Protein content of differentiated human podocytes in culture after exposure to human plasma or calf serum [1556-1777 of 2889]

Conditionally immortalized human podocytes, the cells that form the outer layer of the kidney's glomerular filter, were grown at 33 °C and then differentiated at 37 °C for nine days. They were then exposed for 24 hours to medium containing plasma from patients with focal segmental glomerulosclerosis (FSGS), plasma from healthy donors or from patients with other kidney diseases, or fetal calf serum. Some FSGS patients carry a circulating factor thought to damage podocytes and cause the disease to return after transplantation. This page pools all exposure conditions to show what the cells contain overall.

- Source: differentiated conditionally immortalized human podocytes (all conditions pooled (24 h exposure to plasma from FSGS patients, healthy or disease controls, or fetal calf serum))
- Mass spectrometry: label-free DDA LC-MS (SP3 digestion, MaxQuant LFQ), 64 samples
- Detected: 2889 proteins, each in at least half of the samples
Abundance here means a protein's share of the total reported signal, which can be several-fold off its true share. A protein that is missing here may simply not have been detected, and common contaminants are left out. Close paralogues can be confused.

PSTPIP2 (Proline-serine-threonine phosphatase-interacting protein 2): 51 ppm; FBXO22 (F-box only protein 22): 51 ppm, detected in 63 of 64; CPD (Carboxypeptidase D): 51 ppm; PDXDC1 (Pyridoxal-dependent decarboxylase domain-containing protein 1): 51 ppm; IQGAP3 (Ras GTPase-activating-like protein IQGAP3): 51 ppm; STXBP2 (Syntaxin-binding protein 2): 51 ppm; PES1 (Pescadillo homolog): 51 ppm, detected in 63 of 64; PRKRA (Interferon-inducible double-stranded RNA-dependent protein kinase activator A): 51 ppm, detected in 63 of 64; UFD1 (Ubiquitin recognition factor in ER-associated degradation protein 1): 51 ppm; TAP2 (Antigen peptide transporter 2): 51 ppm, detected in 63 of 64; ZFR (Zinc finger RNA-binding protein): 51 ppm; MRPS2 (Small ribosomal subunit protein uS2m): 51 ppm, detected in 57 of 64; PFAS (Phosphoribosylformylglycinamidine synthase): 51 ppm; GTF2F1 (General transcription factor IIF subunit 1): 51 ppm; ATP2C1 (Calcium-transporting ATPase type 2C member 1): 51 ppm; RAB11FIP1 (Rab11 family-interacting protein 1): 50 ppm, detected in 52 of 64; AP1S1 (AP-1 complex subunit sigma-1A): 50 ppm; HCCS (Holocytochrome c-type synthase): 50 ppm, detected in 62 of 64; H1-0 (Histone H1.0): 50 ppm, detected in 63 of 64; CLUH (Clustered mitochondria homolog): 50 ppm; TXNDC9 (Thioredoxin domain-containing protein 9): 50 ppm; MYO5A (Unconventional myosin-Va): 50 ppm; AGK (Acylglycerol kinase, mitochondrial): 50 ppm; CBS (Cystathionine beta-synthase): 50 ppm; DARS2 (Aspartate--tRNA ligase, mitochondrial): 50 ppm; RAPH1 (Ras-associated and pleckstrin homology domains-containing protein 1): 50 ppm; FIS1 (Mitochondrial fission 1 protein): 50 ppm, detected in 55 of 64.
GMPR2 (GMP reductase 2): 49 ppm, detected in 61 of 64; STAMBP (STAM-binding protein): 49 ppm; INA (Alpha-internexin): 49 ppm; DUT (Deoxyuridine 5'-triphosphate nucleotidohydrolase, mitochondrial): 49 ppm; SEC63 (Translocation protein SEC63 homolog): 49 ppm; RRS1 (Ribosome biogenesis regulatory protein homolog): 49 ppm; MRPL11 (Large ribosomal subunit protein uL11m): 49 ppm; NUP98 (Nuclear pore complex protein Nup98-Nup96): 49 ppm; XPNPEP1 (Xaa-Pro aminopeptidase 1): 49 ppm; KIF2C (Kinesin-like protein KIF2C): 49 ppm; TRIOBP (TRIO and F-actin-binding protein): 49 ppm, detected in 63 of 64; IMPA1 (Inositol monophosphatase 1): 49 ppm; ECHDC1 (Ethylmalonyl-CoA decarboxylase): 48 ppm; SMARCE1 (SWI/SNF-related matrix-associated actin-dependent regulator of chromatin subfamily E member 1): 48 ppm, detected in 63 of 64; ABI1 (Abl interactor 1): 48 ppm; COPG2 (Coatomer subunit gamma-2): 48 ppm; CHMP5 (Charged multivesicular body protein 5): 48 ppm; NDUFS2 (NADH dehydrogenase [ubiquinone] iron-sulfur protein 2, mitochondrial): 48 ppm; AP1G1 (AP-1 complex subunit gamma-1): 48 ppm; PFDN2 (Prefoldin subunit 2): 48 ppm, detected in 63 of 64; ARHGEF2 (Rho guanine nucleotide exchange factor 2): 48 ppm; PGP (Glycerol-3-phosphate phosphatase): 48 ppm; SNW1 (SNW domain-containing protein 1): 48 ppm; LOXL2 (Lysyl oxidase homolog 2): 48 ppm, detected in 62 of 64; SPECC1 (Cytospin-B): 48 ppm; SLK (STE20-like serine/threonine-protein kinase): 47 ppm; PSMG2 (Proteasome assembly chaperone 2): 47 ppm, detected in 58 of 64.
MRPS18B (Small ribosomal subunit protein mS40): 47 ppm, detected in 62 of 64; OGFR (Opioid growth factor receptor): 47 ppm; SRA1 (Steroid receptor RNA activator 1): 47 ppm; KPNA1 (Importin subunit alpha-5): 47 ppm; SCRIB (Protein scribble homolog): 47 ppm; SEC24A (Protein transport protein Sec24A): 47 ppm; RFC5 (Replication factor C subunit 5): 47 ppm; PTGES3 (Prostaglandin E synthase 3): 47 ppm, detected in 53 of 64; P3H2 (Prolyl 3-hydroxylase 2): 47 ppm, detected in 63 of 64; PGRMC2 (Membrane-associated progesterone receptor component 2): 47 ppm; FECH (Ferrochelatase, mitochondrial): 47 ppm; NUDCD1 (NudC domain-containing protein 1): 47 ppm, detected in 62 of 64; SLTM (SAFB-like transcription modulator): 47 ppm, detected in 59 of 64; PNN (Pinin): 47 ppm; FUCA2 (Plasma alpha-L-fucosidase): 47 ppm; CLPTM1L (Lipid scramblase CLPTM1L): 47 ppm; TMEM263 (Transmembrane protein 263): 47 ppm; PRPF31 (U4/U6 small nuclear ribonucleoprotein Prp31): 47 ppm; PLGRKT (Plasminogen receptor (KT)): 46 ppm, detected in 34 of 64; GCC2 (GRIP and coiled-coil domain-containing protein 2): 46 ppm, detected in 63 of 64; CASK (Peripheral plasma membrane protein CASK): 46 ppm; UNC45A (Protein unc-45 homolog A): 46 ppm; PSMB4 (Proteasome subunit beta type-4): 46 ppm, detected in 63 of 64; LRRFIP2 (Leucine-rich repeat flightless-interacting protein 2): 46 ppm, detected in 63 of 64; CSTF3 (Cleavage stimulation factor subunit 3): 46 ppm; FXR2 (RNA-binding protein FXR2): 46 ppm; ZMPSTE24 (CAAX prenyl protease 1 homolog): 46 ppm.
PRPF4 (U4/U6 small nuclear ribonucleoprotein Prp4): 46 ppm; P3H3 (Prolyl 3-hydroxylase 3): 45 ppm, detected in 63 of 64; NUP85 (Nuclear pore complex protein Nup85): 45 ppm; THY1 (Thy-1 membrane glycoprotein): 45 ppm, detected in 58 of 64; NADK2 (NAD kinase 2, mitochondrial): 45 ppm; PTER (N-acetyltaurine hydrolase): 45 ppm; MCU (Calcium uniporter protein, mitochondrial): 45 ppm, detected in 63 of 64; EIF6 (Eukaryotic translation initiation factor 6): 45 ppm, detected in 63 of 64; SH2D4A (SH2 domain-containing protein 4A): 45 ppm; TBC1D15 (TBC1 domain family member 15): 45 ppm, detected in 63 of 64; RAB8A (Ras-related protein Rab-8A): 45 ppm, detected in 62 of 64; ERGIC1 (Endoplasmic reticulum-Golgi intermediate compartment protein 1): 45 ppm; NUP214 (Nuclear pore complex protein Nup214): 45 ppm; LAS1L (Ribosomal biogenesis protein LAS1L): 45 ppm; PIN4 (Peptidyl-prolyl cis-trans isomerase NIMA-interacting 4): 45 ppm; MAP2K1 (Dual specificity mitogen-activated protein kinase kinase 1): 45 ppm, detected in 60 of 64; KIF4A (Chromosome-associated kinesin KIF4A): 45 ppm, detected in 63 of 64; LRRC40 (Leucine-rich repeat-containing protein 40): 44 ppm; GOLPH3 (Golgi phosphoprotein 3): 44 ppm; CLGN (Calmegin): 44 ppm, detected in 63 of 64; PPM1G (Protein phosphatase 1G): 44 ppm; MRPL44 (Large ribosomal subunit protein mL44): 44 ppm; NUP50 (Nuclear pore complex protein Nup50): 44 ppm; XPO5 (Exportin-5): 44 ppm; FN3KRP (Ketosamine-3-kinase): 44 ppm, detected in 63 of 64; HCFC1 (Host cell factor 1): 44 ppm; ACACA (Acetyl-CoA carboxylase 1): 44 ppm.
AIDA (Axin interactor, dorsalization-associated protein): 44 ppm, detected in 63 of 64; RNF114 (E3 ubiquitin-protein ligase RNF114): 43 ppm; U2SURP (U2 snRNP-associated SURP motif-containing protein): 43 ppm; SPECC1L (Cytospin-A): 43 ppm; OGT (UDP-N-acetylglucosamine--peptide N-acetylglucosaminyltransferase 110 kDa subunit): 43 ppm; TMEM165 (Putative divalent cation/proton antiporter TMEM165): 43 ppm; WDR43 (WD repeat-containing protein 43): 43 ppm, detected in 59 of 64; CLDN1 (Claudin-1): 43 ppm, detected in 42 of 64; TIAL1 (Nucleolysin TIAR): 43 ppm, detected in 62 of 64; SON (Protein SON): 43 ppm; SART3 (Spliceosome associated factor 3, U4/U6 recycling protein): 43 ppm, detected in 62 of 64; CTSB (Cathepsin B): 43 ppm, detected in 39 of 64; NDUFA9 (NADH dehydrogenase [ubiquinone] 1 alpha subcomplex subunit 9, mitochondrial): 43 ppm; LUC7L3 (Luc7-like protein 3): 43 ppm; Q96DP0 (cDNA FLJ31479 fis, clone NT2NE2001634, moderately similar to NADH-UBIQUINONE OXIDOREDUCTASE 9 KD SUBUNIT): 43 ppm, detected in 62 of 64; NAT10 (RNA cytidine acetyltransferase): 43 ppm, detected in 63 of 64; PRMT5 (Protein arginine N-methyltransferase 5): 43 ppm; STX5 (Syntaxin-5): 43 ppm; OSBPL8 (Oxysterol-binding protein-related protein 8): 43 ppm, detected in 63 of 64; APPL2 (DCC-interacting protein 13-beta): 43 ppm; LGMN (Legumain): 43 ppm, detected in 62 of 64; NDUFB3 (NADH dehydrogenase [ubiquinone] 1 beta subcomplex subunit 3): 43 ppm, detected in 63 of 64; MRPL19 (Large ribosomal subunit protein bL19m): 43 ppm; RRP1 (Ribosomal RNA processing protein 1 homolog A): 42 ppm, detected in 63 of 64; RBBP4 (Histone-binding protein RBBP4): 42 ppm; SH3GLB2 (Endophilin-B2): 42 ppm, detected in 63 of 64; CISD1 (CDGSH iron-sulfur domain-containing protein 1): 42 ppm, detected in 63 of 64.
HEATR1 (HEAT repeat-containing protein 1): 42 ppm; SEPTIN10 (Septin-10): 42 ppm; DTD1 (D-aminoacyl-tRNA deacylase 1): 42 ppm, detected in 61 of 64; IFIT1 (Antiviral innate immune response effector IFIT1): 42 ppm; POLD1 (DNA polymerase delta catalytic subunit): 42 ppm, detected in 60 of 64; EXOC4 (Exocyst complex component 4): 42 ppm; SLFN5 (Schlafen family member 5): 42 ppm; BICC1 (Protein bicaudal C homolog 1): 42 ppm; PELO (Protein pelota homolog): 42 ppm, detected in 63 of 64; NAPA (Alpha-soluble NSF attachment protein): 42 ppm; CIAPIN1 (Anamorsin): 42 ppm; SART1 (U4/U6.U5 tri-snRNP-associated protein 1): 42 ppm; AGFG1 (Arf-GAP domain and FG repeat-containing protein 1): 42 ppm, detected in 59 of 64; VTA1 (Vacuolar protein sorting-associated protein VTA1 homolog): 42 ppm, detected in 62 of 64; SNRNP40 (U5 small nuclear ribonucleoprotein 40 kDa protein): 42 ppm, detected in 62 of 64; NIPSNAP2 (Protein NipSnap homolog 2): 42 ppm, detected in 63 of 64; LSM14B (Protein LSM14 homolog B): 42 ppm; TPX2 (Targeting protein for Xklp2): 41 ppm, detected in 62 of 64; FHL1 (Four and a half LIM domains protein 1): 41 ppm, detected in 59 of 64; PSMA2 (Proteasome subunit alpha type-2): 41 ppm, detected in 50 of 64; PLPBP (Pyridoxal phosphate homeostasis protein): 41 ppm; GTPBP4 (GTP-binding protein 4): 41 ppm; HIBCH (3-hydroxyisobutyryl-CoA hydrolase, mitochondrial): 41 ppm; NIFK (MKI67 FHA domain-interacting nucleolar phosphoprotein): 41 ppm; SCCPDH (Saccharopine dehydrogenase-like oxidoreductase): 41 ppm, detected in 60 of 64; PNPT1 (Polyribonucleotide nucleotidyltransferase 1, mitochondrial): 41 ppm; DIAPH3 (Protein diaphanous homolog 3): 41 ppm.
ARPC5L (Actin-related protein 2/3 complex subunit 5-like protein): 41 ppm, detected in 63 of 64; DCTD (Deoxycytidylate deaminase): 41 ppm, detected in 63 of 64; PPP2R5D (Serine/threonine-protein phosphatase 2A 56 kDa regulatory subunit delta isoform): 41 ppm; MOB1A/MOB1B (MOB kinase activator 1A): 41 ppm; PAX8 (Paired box protein Pax-8): 41 ppm, detected in 62 of 64; GRPEL1 (GrpE protein homolog 1, mitochondrial): 40 ppm, detected in 63 of 64; DNAJC3 (DnaJ homolog subfamily C member 3): 40 ppm, detected in 62 of 64; SPCS1 (Signal peptidase complex subunit 1): 40 ppm, detected in 40 of 64; POLDIP3 (Polymerase delta-interacting protein 3): 40 ppm; RASA1 (Ras GTPase-activating protein 1): 40 ppm; LPCAT1 (Lysophosphatidylcholine acyltransferase 1): 40 ppm; TUBG1/TUBG2 (Tubulin gamma-1 chain): 40 ppm, detected in 63 of 64; RFC4 (Replication factor C subunit 4): 40 ppm; BCAT2 (Branched-chain-amino-acid aminotransferase, mitochondrial): 40 ppm, detected in 60 of 64; RRAS (Ras-related protein R-Ras): 40 ppm; FAF2 (FAS-associated factor 2): 40 ppm; UBQLN2/UBQLN1 (Ubiquilin-2): 40 ppm, detected in 63 of 64; CDK2 (Cyclin-dependent kinase 2): 40 ppm; BPNT1 (3'(2'),5'-bisphosphate nucleotidase 1): 40 ppm; PPP1CC (Serine/threonine-protein phosphatase PP1-gamma catalytic subunit): 40 ppm; GYG1 (Glycogenin-1): 40 ppm, detected in 62 of 64; CCAR1 (Cell division cycle and apoptosis regulator protein 1): 39 ppm, detected in 57 of 64; PTGES2 (Prostaglandin E synthase 2): 39 ppm, detected in 63 of 64; ZNF598 (E3 ubiquitin-protein ligase ZNF598): 39 ppm, detected in 58 of 64; SGSH (N-sulphoglucosamine sulphohydrolase): 39 ppm, detected in 63 of 64; ATAD1 (Outer mitochondrial transmembrane helix translocase): 39 ppm, detected in 62 of 64; TEX10 (Testis-expressed protein 10): 39 ppm.
ATP6V1D (V-type proton ATPase subunit D): 39 ppm; C6orf11 (WD repeat-containing protein 46): 39 ppm, detected in 62 of 64; RANBP3 (Ran-binding protein 3): 39 ppm, detected in 61 of 64; NPC1 (NPC intracellular cholesterol transporter 1): 39 ppm; LARP7 (La-related protein 7): 39 ppm; PKN2 (Serine/threonine-protein kinase N2): 39 ppm; RDH11 (Retinol dehydrogenase 11): 39 ppm, detected in 62 of 64; CNPY3 (Protein canopy homolog 3): 39 ppm; MAP2K2 (Dual specificity mitogen-activated protein kinase kinase 2): 39 ppm, detected in 60 of 64; DCDC2 (Doublecortin domain-containing protein 2): 39 ppm; SMCHD1 (Structural maintenance of chromosomes flexible hinge domain-containing protein 1): 39 ppm; SYNE2 (Nesprin-2): 38 ppm; PVR (Poliovirus receptor): 38 ppm, detected in 63 of 64; PDCD11 (Protein RRP5 homolog): 38 ppm; DNAJC10 (DnaJ homolog subfamily C member 10): 38 ppm; EIF2B4 (Translation initiation factor eIF2B subunit delta): 38 ppm; FKBP8 (Peptidyl-prolyl cis-trans isomerase FKBP8): 38 ppm; ASCC3 (Activating signal cointegrator 1 complex subunit 3): 38 ppm, detected in 63 of 64; VMP1 (Vacuole membrane protein 1): 38 ppm, detected in 60 of 64; TRIP6 (Thyroid receptor-interacting protein 6): 38 ppm, detected in 62 of 64; ISCU (Iron-sulfur cluster assembly enzyme ISCU): 38 ppm; DNAJC5 (DnaJ homolog subfamily C member 5): 38 ppm, detected in 62 of 64; PON2 (Serum paraoxonase/arylesterase 2): 38 ppm, detected in 62 of 64; BROX (BRO1 domain-containing protein BROX): 38 ppm, detected in 60 of 64; ZNF326 (DBIRD complex subunit ZNF326): 38 ppm; GALNT3 (Polypeptide N-acetylgalactosaminyltransferase 3): 38 ppm; ARL1 (ADP-ribosylation factor-like protein 1): 38 ppm, detected in 63 of 64.
MFN2 (Mitofusin-2): 38 ppm, detected in 61 of 64; ATP1B1 (Sodium/potassium-transporting ATPase subunit beta-1): 38 ppm; CUL1 (Cullin-1): 38 ppm; LLGL1 (Lethal(2) giant larvae protein homolog 1): 38 ppm, detected in 63 of 64; HEL-S-273 (Epididymis secretory protein Li 273): 37 ppm, detected in 57 of 64; KIFBP (KIF-binding protein): 37 ppm.